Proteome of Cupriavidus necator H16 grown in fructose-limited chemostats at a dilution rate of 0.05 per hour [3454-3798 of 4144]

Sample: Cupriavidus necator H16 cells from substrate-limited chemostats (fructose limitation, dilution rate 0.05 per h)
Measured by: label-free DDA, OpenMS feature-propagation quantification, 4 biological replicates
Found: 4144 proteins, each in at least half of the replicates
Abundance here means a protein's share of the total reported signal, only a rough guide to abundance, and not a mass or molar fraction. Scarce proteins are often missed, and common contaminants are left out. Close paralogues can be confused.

| Symbol | Description | Amount (ppm) | Found in |
| --- | --- | --- | --- |
| H16_A1955 | Biotin synthase-related enzyme | 5.2 | 4/4 |
| H16_B1058 | Type II toxin-antitoxin system HipA family toxin | 5.2 | 4/4 |
| PHG304 | Uncharacterized protein | 5.2 | 4/4 |
| acrB9 | Efflux pump membrane transporter | 5.2 | 4/4 |
| H16_A3369 | Molybdopterin dehydrogenase with FAD binding domain | 5.2 | 3/4 |
| PHG339 | Transcriptional activator FlhC | 5.2 | 4/4 |
| H16_A3067 | Tetratricopeptide repeat protein | 5.2 | 4/4 |
| H16_A0647 | Uncharacterized protein conserved in bacteria | 5.2 | 4/4 |
| H16_B0234 | DUF4088 family protein | 5.1 | 4/4 |
| H16_A2431 | Conserved hypothetical membrane spanning protein | 5.1 | 4/4 |
| dppF3 | ABC-type transporter, ATPase component: PepT family | 5.1 | 4/4 |
| mscS2 | Small-conductance mechano-sensitive channel | 5.1 | 4/4 |
| H16_B1324 | Uncharacterized protein | 5.1 | 4/4 |
| PHG190 | Uncharacterized protein | 5.1 | 4/4 |
| H16_B0876 | 3-hydroxybenzoate 6-hydroxylase | 5.1 | 4/4 |
| H16_A2254 | ABC-type transporter, permease component | 5.1 | 4/4 |
| H16_A2129 | UPF0173 metal-dependent hydrolase H16_A2129 | 5 | 4/4 |
| H16_A0020 | Uncharacterized protein | 5 | 4/4 |
| H16_B1751 | NAD-dependent aldehyde dehydrogenase | 5 | 4/4 |
| narL | Response regulator | 4.9 | 4/4 |
| pulA | Glycogen debranching enzyme GlgX | 4.9 | 4/4 |
| ccmG | Cytochrome C-type biogenesis protein | 4.9 | 4/4 |
| H16_B0087 | Acyl-CoA dehydrogenase | 4.9 | 4/4 |
| leuC4 | 3-isopropylmalate dehydratase Large subunit | 4.9 | 3/4 |
| H16_A0927 | TetR/AcrR family transcriptional regulator | 4.9 | 4/4 |
| H16_B0352 | Putative transcriptional regulator | 4.9 | 4/4 |
| mutM | Formamidopyrimidine-DNA glycosylase | 4.9 | 4/4 |
| PHG233 | Hemerythrin domain-containing protein | 4.8 | 4/4 |
| H16_B0463 | NAD(P)H-quinone oxidoreductase | 4.8 | 4/4 |
| ubiC | Probable chorismate pyruvate-lyase | 4.8 | 4/4 |
| H16_A2420 | Probable extra-cytoplasmic solute receptor | 4.8 | 4/4 |
| H16_B2115 | LysR family transcriptional regulator | 4.8 | 3/4 |
| H16_A0822 | Putative phage integrase | 4.8 | 4/4 |
| tar2 | HAMP domain-containing protein | 4.8 | 4/4 |
| H16_B1163 | Zinc carboxypeptidase | 4.8 | 4/4 |
| H16_A0456 | EEP domain-containing protein | 4.8 | 4/4 |
| coxS6 | (2Fe-2S)-binding protein | 4.8 | 3/4 |
| H16_B2273 | LysR family transcriptional regulator | 4.8 | 4/4 |
| H16_B2500 | NADPH--hemoprotein reductase | 4.7 | 4/4 |
| H16_A3738 | Twin-arginine translocation pathway signal protein | 4.7 | 4/4 |
| H16_A0142 | Enoyl-CoA hydratase | 4.7 | 3/4 |
| H16_A0214 | TetR family transcriptional regulator | 4.7 | 4/4 |
| H16_A2208 | Metalloregulator ArsR/SmtB family transcription factor | 4.7 | 4/4 |
| narK5 | MFS transporter | 4.7 | 4/4 |
| fhaB | Filamentous hemagglutinin / adhesin | 4.7 | 4/4 |
| acrB1b | Cation/multidrug efflux pump | 4.7 | 3/4 |
| H16_A1382 | Deacetylase, histone deacetylase family | 4.6 | 4/4 |
| H16_A2922 | Hypothetical membrane associated protein | 4.6 | 4/4 |
| H16_A1914 | Hypothetical membrane associated protein | 4.6 | 4/4 |
| bdxB | Benzoyl-CoA 2,3-epoxidase subunit BoxB | 4.6 | 4/4 |
| H16_B0882 | ABC transporter substrate-binding protein | 4.6 | 4/4 |
| H16_A0463 | Hypothetical membrane associated protein | 4.6 | 4/4 |
| H16_B1665 | Membrane protein | 4.6 | 4/4 |
| H16_B0804 | ABC-type transporter, permease component | 4.6 | 4/4 |
| fdoH | Formate dehydrogenase beta subunit | 4.6 | 4/4 |
| tssM | Type VI secretion system membrane subunit TssM | 4.6 | 4/4 |
| H16_B0670 | Predicted exporter of the RND superfamily | 4.5 | 3/4 |
| H16_B1314 | Uncharacterized protein | 4.5 | 3/4 |
| H16_B1494 | Uncharacterized protein | 4.5 | 4/4 |
| copB | Copper resistance protein B, copper extruder | 4.5 | 4/4 |
| cyoA1 | Ubiquinol oxidase subunit 2 | 4.5 | 4/4 |
| H16_B1219 | Amidohydrolase | 4.5 | 4/4 |
| H16_B0868 | Metal-dependent hydrolase | 4.5 | 3/4 |
| H16_B0908 | Probable extra-cytoplasmic solute receptor | 4.5 | 4/4 |
| H16_B1811 | Glutamine ABC transporter ATP-binding protein | 4.5 | 4/4 |
| H16_B1244 | histidine kinase | 4.5 | 4/4 |
| H16_A2190 | Uncharacterized protein | 4.5 | 4/4 |
| H16_A2808 | Acyl-CoA dehydrogenase family protein | 4.5 | 4/4 |
| pobA | 4-hydroxybenzoate 3-monooxygenase | 4.5 | 4/4 |
| H16_B0120 | PRC-barrel domain containing protein | 4.5 | 4/4 |
| H16_B1006 | Probable extra-cytoplasmic solute receptor | 4.4 | 4/4 |
| H16_A2608 | Uncharacterized membrane protein, required for colicin V production | 4.4 | 4/4 |
| H16_A0626 | VgrG protein, uncharacterized protein conserved in bacteria | 4.4 | 3/4 |
| pilQ | Putative traffic warden ATPase | 4.3 | 4/4 |
| H16_A3287 | Uncharacterized protein | 4.3 | 3/4 |
| kefC1 | Kef-type K+ transport system, membrane and NAD-binding component | 4.3 | 4/4 |
| fliS | Flagellar secretion chaperone FliS | 4.3 | 4/4 |
| mreC | Cell shape-determining protein MreC | 4.3 | 4/4 |
| menB | 1,4-dihydroxy-2-naphthoyl-CoA synthase | 4.3 | 4/4 |
| H16_B0933 | Uncharacterized protein | 4.3 | 3/4 |
| H16_A2858 | Hypothetical membrane associated protein | 4.2 | 4/4 |
| ccmL | Cytochrome c-type biogenesis protein | 4.2 | 4/4 |
| H16_A1732 | Amidase | 4.2 | 4/4 |
| H16_A2935 | Hypothetical membrane associated protein | 4.2 | 4/4 |
| H16_B1434 | Phosphoribosyltransferase | 4.2 | 4/4 |
| H16_B0704 | Acyl-CoA dehydrogenase | 4.2 | 4/4 |
| H16_B0813 | 2,5-dihydroxypyridine 5,6-dioxygenase | 4.2 | 4/4 |
| PHG129 | Integrase | 4.2 | 4/4 |
| H16_B2093 | histidine kinase | 4.1 | 4/4 |
| H16_A3390 | Signal transduction histidine kinase | 4.1 | 4/4 |
| bkdA1 | Pyruvate dehydrogenase E1 component subunit alpha | 4.1 | 4/4 |
| H16_A3291 | Aminopeptidase | 4.1 | 4/4 |
| H16_A0125 | Allophanate hydrolase subunit 2 | 4.1 | 4/4 |
| H16_B0883 | Amidase | 4.1 | 3/4 |
| rtxB1 | Cyclolysin secretion/processing ATP-binding protein CyaB | 4.1 | 4/4 |
| ugpE | sn-glycerol-3-phosphate transport system permease protein UgpE | 4.1 | 4/4 |
| mdoH | Glucans biosynthesis glucosyltransferase H | 4.1 | 4/4 |
| H16_B0079 | Response regulator transcription factor | 4.1 | 4/4 |
| H16_A2688 | Efflux transporter outer membrane subunit | 4 | 4/4 |
| H16_B1874 | Amidase | 4 | 4/4 |
| adhP | alcohol dehydrogenase | 4 | 4/4 |
| H16_B0133 | DUF1177 domain-containing protein | 4 | 4/4 |
| H16_B1827 | FAD-binding oxidoreductase | 4 | 4/4 |
| cypX | Cytochrome P450 | 4 | 4/4 |
| narG | nitrate reductase (quinone) | 4 | 4/4 |
| H16_B1172 | Amidase | 4 | 3/4 |
| aspH | Aspartyl/Asparaginyl beta-hydroxylase | 4 | 4/4 |
| otnC | 3-oxo-tetronate 4-phosphate decarboxylase | 4 | 4/4 |
| H16_B1507 | Amidohydrolase family protein | 4 | 4/4 |
| pqqC2 | Coenzyme PQQ synthesis protein C | 4 | 4/4 |
| H16_A0578 | 2-Polyprenyl-6-methoxyphenol hydroxylase or related FAD-dependent oxidoreductase | 4 | 4/4 |
| H16_A1461 | Citrate-proton symporter | 3.9 | 4/4 |
| H16_A1398 | ABC transporter permease | 3.9 | 4/4 |
| H16_B0059 | Acetate kinase | 3.9 | 4/4 |
| ttuD2 | Hydroxypyruvate reductase | 3.9 | 4/4 |
| H16_A3326 | ABC-type transporter, duplicated permease domains: TauT family | 3.9 | 4/4 |
| H16_A3709 | Histidine kinase | 3.9 | 4/4 |
| H16_A0054 | SAM-dependent methyltransferase | 3.9 | 4/4 |
| fepA | Ligand-gated channel protein | 3.9 | 3/4 |
| yjgQ | LPS export ABC transporter permease LptG | 3.9 | 4/4 |
| garD | Galactarate dehydratase | 3.9 | 4/4 |
| flhD | Flagellar transcriptional regulator FlhD | 3.9 | 4/4 |
| H16_B2497 | LysR family transcriptional regulator | 3.9 | 4/4 |
| H16_A1679 | Deoxyribodipyrimidine photo-lyase | 3.9 | 4/4 |
| H16_B0039 | DegT/DnrJ/EryC1/StrS aminotransferase family protein | 3.9 | 4/4 |
| H16_B1852 | MFS transporter | 3.8 | 3/4 |
| H16_B1348 | Uncharacterized protein | 3.8 | 3/4 |
| H16_B0624 | Nuclear transport factor 2 family protein | 3.8 | 4/4 |
| H16_A0240 | Acetyltransferase (GNAT) family | 3.8 | 4/4 |
| H16_A3731 | Efflux transporter outer membrane subunit | 3.8 | 4/4 |
| H16_B1242 | Crp/Fnr family transcriptional regulator | 3.7 | 4/4 |
| H16_B0535 | LysR family transcriptional regulator | 3.7 | 4/4 |
| H16_B1339 | LysR family transcriptional regulator | 3.7 | 4/4 |
| H16_A1734 | Acetylornithine deacetylase/Succinyl-diaminopimelate desuccinylase or related deacylase | 3.7 | 4/4 |
| H16_A1353 | Hypothetical membrane associated protein | 3.7 | 4/4 |
| repB | Putative replication protein | 3.7 | 4/4 |
| ribB | 3,4-dihydroxy-2-butanone 4-phosphate synthase | 3.7 | 4/4 |
| H16_B0652 | LuxR family transcriptional regulator | 3.7 | 4/4 |
| H16_B2002 | LysR family transcriptional regulator | 3.7 | 4/4 |
| H16_B1060 | Translesion DNA synthesis-associated protein ImuA | 3.6 | 4/4 |
| H16_B2562 | histidine kinase | 3.6 | 4/4 |
| H16_A0029 | Hypothetical membrane anchored protein | 3.6 | 3/4 |
| H16_B0201 | SDR family oxidoreductase | 3.6 | 4/4 |
| H16_A0271 | PLP-dependent aminotransferase family protein | 3.6 | 4/4 |
| H16_A1801 | Glutathione S-transferase | 3.6 | 4/4 |
| H16_B2512 | LysR family transcriptional regulator | 3.6 | 4/4 |
| H16_B0646 | Short chain dehydrogenase | 3.6 | 4/4 |
| mutY | Adenine DNA glycosylase | 3.6 | 3/4 |
| tcdA | Dinucleotide-utilizing enzymes involved in molybdopterin and thiamine biosynthesis family 1 | 3.6 | 4/4 |
| hydA | D-hydantoinase | 3.5 | 4/4 |
| H16_B2392 | Uncharacterized protein | 3.5 | 4/4 |
| mvaB | Hydroxymethylglutaryl-CoA lyase | 3.5 | 4/4 |
| cydA1 | Bd-type quinol oxidase subunit II | 3.5 | 4/4 |
| H16_B1032 | 3-keto-5-aminohexanoate cleavage protein | 3.5 | 4/4 |
| H16_B1648 | Uncharacterized protein | 3.5 | 4/4 |
| H16_A1620 | DnaJ-class molecular chaperone | 3.5 | 4/4 |
| H16_A0659 | DUF2875 domain-containing protein | 3.5 | 4/4 |
| H16_A2396 | Zinc-dependent peptidase | 3.5 | 4/4 |
| H16_A0229 | Lauroyl/myristoyl acyltransferase | 3.5 | 4/4 |
| H16_A1995 | Alpha/beta hydrolase | 3.5 | 4/4 |
| H16_B0523 | Response regulator transcription factor | 3.4 | 4/4 |
| H16_A1829 | Acetyltransferase (GNAT) family | 3.4 | 4/4 |
| betA3 | Cholesterol oxidase | 3.4 | 4/4 |
| H16_B0547 | 2-Hydroxymuconic semialdehyde dehydrogenase | 3.4 | 4/4 |
| H16_B0901 | Alpha/beta hydrolase | 3.4 | 4/4 |
| clpC1 | ATP-dependent protease Clp, ATPase subunit | 3.4 | 4/4 |
| rfbA | Glucose-1-phosphate thymidylyltransferase | 3.4 | 4/4 |
| H16_B1541 | histidine kinase | 3.4 | 4/4 |
| gatA2 | Amidase | 3.4 | 4/4 |
| ccmF2 | Cytochrome c biogenesis factor | 3.4 | 4/4 |
| H16_B0695 | Probable extra-cytoplasmic solute receptor | 3.4 | 4/4 |
| H16_A1930 | DUF2239 family protein | 3.4 | 4/4 |
| dadA3 | D-amino-acid dehydrogenase | 3.4 | 3/4 |
| H16_B0753 | Acyl-CoA synthetase | 3.4 | 4/4 |
| H16_B1315 | Uncharacterized protein | 3.4 | 4/4 |
| H16_B1957 | PLP-dependent aminotransferase family protein | 3.4 | 4/4 |
| H16_B0130 | 2,5-dioxovalerate dehydrogenase | 3.4 | 4/4 |
| H16_B1459 | Response regulator containing sigma54 activator and Fis-type DNA-binding domains | 3.3 | 4/4 |
| H16_A0920 | Aerobic-type carbon monoxide dehydrogenase homolog, large subunit | 3.3 | 4/4 |
| H16_B1883 | Hypothetical membrane spanning protein | 3.3 | 4/4 |
| H16_A0308 | Lipoprotein | 3.3 | 4/4 |
| H16_B1989 | MFS transporter | 3.3 | 4/4 |
| H16_A1789 | Alkene reductase | 3.3 | 4/4 |
| PHG051 | Putative transposase | 3.3 | 4/4 |
| oxlT | Oxalate / formate antiporter, MFS-type, OFA family | 3.3 | 4/4 |
| norB2 | Nitric oxide reductase qNor type (NorB2) | 3.2 | 2/4 |
| H16_A3201 | Enoyl-CoA hydratase | 3.2 | 4/4 |
| H16_B0224 | SnoaL-like domain-containing protein | 3.2 | 4/4 |
| nadX | L-aspartate dehydrogenase | 3.2 | 4/4 |
| ipdC | Alpha-keto acid decarboxylase family protein | 3.2 | 4/4 |
| H16_B0980 | Transcriptional regulator, MocR family | 3.2 | 4/4 |
| H16_A0878 | Uncharacterized protein | 3.2 | 4/4 |
| H16_A0966 | Uncharacterized protein | 3.2 | 4/4 |
| H16_A2488 | RNA-directed DNA polymerase | 3.2 | 4/4 |
| H16_B0483 | Arylsulfatase A | 3.1 | 4/4 |
| tadA | tRNA-specific adenosine deaminase | 3.1 | 4/4 |
| H16_A0368 | Ferredoxin | 3.1 | 4/4 |
| H16_B0461 | FAD-dependent oxidoreductase | 3.1 | 4/4 |
| H16_A1588 | ABC transporter permease subunit | 3.1 | 3/4 |
| gspN | Type II secretion system protein N | 3.1 | 4/4 |
| nosD | Putative copper binding periplasmic protein | 3.1 | 4/4 |
| tadG2a | Pilus assembly protein | 3.1 | 4/4 |
| H16_B0938 | Acyl-CoA dehydrogenase | 3.1 | 4/4 |
| H16_B0028 | O-antigen ligase domain-containing protein | 3.1 | 3/4 |
| pemI | AbrB/MazE/SpoVT family DNA-binding domain-containing protein | 3.1 | 4/4 |
| copD | Copper resistance protein D, transmembrane component | 3.1 | 4/4 |
| gabT | 4-Aminobutyrate aminotransferase | 3.1 | 4/4 |
| H16_B1200 | MFS transporter | 3.1 | 3/4 |
| H16_B2241 | Transcriptional regulator, GntR-family | 3 | 4/4 |
| H16_B1674 | Alpha/beta fold hydrolase | 3 | 4/4 |
| argC2 | N-acetyl-gamma-glutamyl-phosphate reductase | 3 | 4/4 |
| cysE | Serine acetyltransferase | 3 | 4/4 |
| H16_A0207 | Cysteine-rich CWC family protein | 3 | 3/4 |
| tadC3 | Flp pilus assembly protein TadC | 3 | 4/4 |
| glxb | Amidophosphoribosyltransferase | 3 | 4/4 |
| H16_B0862 | Cytosine deaminase or related metal-dependent hydrolase | 3 | 4/4 |
| H16_B1951 | 2-aminoethylphosphonate ABC transporter ATP-binding protein | 3 | 4/4 |
| H16_B1748 | CoA transferase | 2.9 | 4/4 |
| cO | DNA repair protein RecO | 2.9 | 4/4 |
| H16_B2123 | Adenosylmethionine-8-amino-7-oxononanoate aminotransferase | 2.9 | 4/4 |
| PHG142 | IS66 family transposase | 2.9 | 2/4 |
| H16_B0232 | Methyl-accepting chemotaxis protein | 2.9 | 4/4 |
| H16_B2166 | Ferritin-like domain-containing protein | 2.9 | 4/4 |
| H16_A1195 | Beta-lactamase | 2.9 | 4/4 |
| bfr1 | Bacterioferritin | 2.9 | 4/4 |
| pqqB | Coenzyme PQQ synthesis protein B | 2.9 | 4/4 |
| rnfB | Electron transport complex subunit RsxB | 2.9 | 4/4 |
| H16_A0904 | ABC-type transporter, ATPase and permease components: LipidE family | 2.8 | 4/4 |
| H16_B1424 | CadC-family transcriptional regulator | 2.8 | 4/4 |
| H16_B0038 | Polysaccharide biosynthesis protein | 2.8 | 4/4 |
| H16_B1997 | Alpha/beta hydrolase | 2.8 | 3/4 |
| H16_B0351 | DUF6036 domain-containing protein | 2.8 | 4/4 |
| H16_A3728 | Transcriptional regulator, TetR/AcrR-family | 2.8 | 4/4 |
| H16_B2469 | LysR family transcriptional regulator | 2.8 | 2/4 |
| H16_B1640 | Glycosyltransferase involved in cell wall biogenesis | 2.8 | 4/4 |
| H16_A2927 | TRAP-type transporter, large permease component | 2.8 | 4/4 |
| H16_A0696 | Diguanylate cyclase | 2.8 | 4/4 |
| nrcN | NADH:ubiquinone reductase (non-electrogenic) | 2.8 | 4/4 |
| H16_B0163 | Transglutaminase-like enzyme, putative cysteine protease | 2.8 | 4/4 |
| ubiT | Ubiquinone biosynthesis accessory factor UbiT | 2.8 | 4/4 |
| H16_B1080 | Aldehyde oxidase/xanthine dehydrogenase second molybdopterin binding domain-containing protein | 2.8 | 4/4 |
| pqiA1 | Paraquat-inducible protein A | 2.8 | 4/4 |
| ftsK | DNA segregation ATPase ftsk/spoIIIE proteins | 2.7 | 4/4 |
| H16_A0082 | Fragment of signal transduction histidine kinase | 2.7 | 4/4 |
| nuoH | NADH-quinone oxidoreductase subunit H | 2.7 | 4/4 |
| H16_A1193 | Ferritin-like domain-containing protein | 2.7 | 4/4 |
| H16_B0625 | Helix-turn-helix transcriptional regulator | 2.7 | 4/4 |
| rfaG1b | Glycosyltransferase | 2.7 | 4/4 |
| wcaA | Glycosyltransferase involved in cell wall biogenesis | 2.7 | 4/4 |
| H16_B1129 | Microcystinase C | 2.6 | 4/4 |
| czrB | Acriflavine resistance protein B | 2.6 | 4/4 |
| H16_A0265 | LysR family transcriptional regulator | 2.6 | 4/4 |
| H16_B2451 | Porin | 2.6 | 2/4 |
| H16_A0628 | Tle cognate immunity protein 4 C-terminal domain-containing protein | 2.6 | 4/4 |
| H16_B0382 | Enoyl-CoA hydratase | 2.6 | 4/4 |
| catC2 | Muconolactone Delta-isomerase | 2.6 | 4/4 |
| H16_A1893 | Mechanosensitive ion channel | 2.6 | 4/4 |
| H16_B0477 | histidine kinase | 2.5 | 4/4 |
| H16_B2478 | Enoyl-CoA hydratase | 2.5 | 4/4 |
| PHG331 | Uncharacterized protein | 2.5 | 4/4 |
| H16_B0915 | Enoyl-CoA hydratase/carnithine racemase | 2.5 | 4/4 |
| treZ | Malto-oligosyltrehalose trehalohydrolase | 2.5 | 3/4 |
| acs | Acetate--CoA ligase | 2.5 | 3/4 |
| manB1 | Phosphomannomutase | 2.5 | 3/4 |
| cycS2 | histidine kinase | 2.5 | 4/4 |
| H16_A1290 | propanoyl-CoA C-acyltransferase | 2.5 | 4/4 |
| lrhA | Transcriptional regulator LrhA | 2.4 | 3/4 |
| copP2 | P-type Cu(+) transporter | 2.4 | 4/4 |
| H16_B0290 | UPF0178 protein H16_B0290 | 2.4 | 4/4 |
| H16_B0932 | Phospholipase D | 2.4 | 4/4 |
| coxE1 | Protein containing von Willebrand factor type A(VWA) domain | 2.4 | 4/4 |
| H16_A2148 | Acetyl-CoA acetyltransferase | 2.4 | 4/4 |
| H16_A0090 | LysR family transcriptional regulator | 2.4 | 4/4 |
| tauA | ABC-type transporter, periplasmic component: TauT family | 2.4 | 4/4 |
| H16_B2526 | 3-keto-5-aminohexanoate cleavage protein | 2.4 | 4/4 |
| H16_B0971 | Bifunctional 3-(3-hydroxy-phenyl)propionate/3-hydroxycinnamic acid hydroxylase | 2.3 | 4/4 |
| H16_B1043 | Branched-chain amino acid ABC transporter substrate-binding protein | 2.3 | 4/4 |
| H16_A0218 | Anhydromuropeptide permease | 2.3 | 4/4 |
| H16_B2342 | Alpha/beta fold hydrolase | 2.3 | 3/4 |
| corA3 | Magnesium transporter | 2.3 | 4/4 |
| H16_A1994 | DUF883 domain-containing protein | 2.3 | 4/4 |
| H16_A3195 | SyrP-like Protein (PD296934) | 2.3 | 4/4 |
| H16_B1265 | Rad3-related DNA helicase | 2.2 | 4/4 |
| H16_B1660 | Acyl carrier protein | 2.2 | 4/4 |
| H16_A2137 | CoA transferase | 2.2 | 4/4 |
| cadA | P-type Zn(2+) transporter | 2.2 | 4/4 |
| H16_A2495 | Uncharacterized protein | 2.2 | 4/4 |
| H16_B2348 | Response regulator containing sigma54 activator and Fis-type DNA-binding domains | 2.2 | 4/4 |
| H16_A1363 | 8-oxoguanine deaminase | 2.2 | 2/4 |
| H16_B0107 | Diguanylate cyclase | 2.2 | 4/4 |
| H16_B0847 | CoA transferase | 2.2 | 3/4 |
| H16_B0659 | Enoyl-CoA hydratase family protein | 2.1 | 4/4 |
| H16_A3729 | Acriflavin resistance protein A | 2.1 | 4/4 |
| H16_A0104 | CHAD domain-containing protein | 2.1 | 4/4 |
| H16_A3387 | FadR family transcriptional regulator | 2.1 | 3/4 |
| ftsI2 | Peptidoglycan D,D-transpeptidase MrdA | 2.1 | 4/4 |
| H16_B0134 | Porin | 2.1 | 3/4 |
| sbm1 | Fused isobutyryl-CoA mutase | 2.1 | 4/4 |
| H16_A0823 | Uncharacterized protein | 2.1 | 4/4 |
| H16_A2926 | TRAP transporter small permease protein | 2.1 | 4/4 |
| H16_B1922 | LysR family transcriptional regulator | 2.1 | 3/4 |
| H16_B0403 | Helix-turn-helix domain-containing protein | 2.1 | 4/4 |
| H16_B1830 | ABC transporter permease subunit | 2.1 | 3/4 |
| kdtA | 3-deoxy-D-manno-octulosonic acid transferase | 2.1 | 3/4 |
| H16_A2830 | Hypothetical membrane associated protein | 2.1 | 4/4 |
| ccoN | cytochrome-c oxidase | 2.1 | 4/4 |
| H16_A1658 | Transcriptional regulator, LysR-family | 2 | 4/4 |
| H16_B2013 | Amidase | 2 | 4/4 |
| H16_B0405 | Zn-ribbon domain-containing OB-fold protein | 2 | 4/4 |
| H16_B0546 | Metapyrocatechase | 2 | 4/4 |
| H16_A0542 | histidine kinase | 2 | 4/4 |
| H16_A2873 | YkgJ family cysteine cluster protein | 2 | 4/4 |
| H16_A2681 | Uncharacterized protein | 2 | 4/4 |
| serA3 | D-3-Phosphoglycerate dehydrogenase | 2 | 4/4 |
| H16_A1198 | Predicted hydrolase or acyltransferase (Alpha/beta hydrolase superfamily) | 2 | 4/4 |
| H16_B0900 | Transcriptional regulator | 2 | 4/4 |
| PHG294 | Uncharacterized protein | 2 | 4/4 |
| H16_B2081 | Response regulator | 2 | 3/4 |
| cpaC1 | Flp pilus assembly protein secretin | 2 | 4/4 |
| H16_A1282 | Predicted GTPase | 2 | 4/4 |
| H16_A2792 | glutathione-specific gamma-glutamylcyclotransferase | 2 | 3/4 |
| H16_B1840 | CoA transferase | 1.9 | 3/4 |
| H16_B1993 | Pyridoxamine 5'-phosphate oxidase family protein | 1.9 | 4/4 |
| H16_A2804 | DUF72 domain-containing protein | 1.9 | 4/4 |
| H16_B0027 | Uncharacterized protein | 1.9 | 3/4 |
| PHG232 | Putative acetyl-coa acetyltransferase | 1.9 | 3/4 |
| H16_A1857 | Uncharacterized protein involved in exopolysaccharide biosynthesis | 1.9 | 4/4 |
| flaG | Flagellar protein | 1.9 | 4/4 |
| glnA3 | Glutamine synthetase | 1.9 | 4/4 |
| H16_B2306 | LysR family transcriptional regulator | 1.9 | 4/4 |
| rtxB2 | Cyclolysin secretion/processing ATP-binding protein CyaB | 1.9 | 4/4 |
| H16_B2112 | Transporter of the major facilitator family | 1.9 | 3/4 |
| H16_A2205 | DUF1275 domain-containing protein | 1.8 | 2/4 |
| H16_A2149 | Acyl-CoA dehydrogenase | 1.8 | 4/4 |
| H16_B1370 | Probable extra-cytoplasmic solute receptor | 1.8 | 2/4 |
| H16_B0122 | LysR family transcriptional regulator | 1.8 | 4/4 |
| PHG201 | Uncharacterized protein | 1.8 | 4/4 |
| nuoJ | NADH-quinone oxidoreductase subunit J | 1.8 | 4/4 |
| btuD | ABC transporter ATP-binding protein | 1.8 | 4/4 |
| PHG365 | Type VI secretion protein | 1.8 | 4/4 |
| H16_B1279 | Cytochrome P450 | 1.8 | 4/4 |
| H16_B0402 | Enoyl-CoA hydratase | 1.8 | 4/4 |
| H16_A0048 | IclR family transcriptional regulator | 1.8 | 3/4 |
| H16_A2820 | Uncharacterized conserved protein | 1.7 | 4/4 |
| H16_A0424 | TetR/AcrR family transcriptional regulator | 1.7 | 4/4 |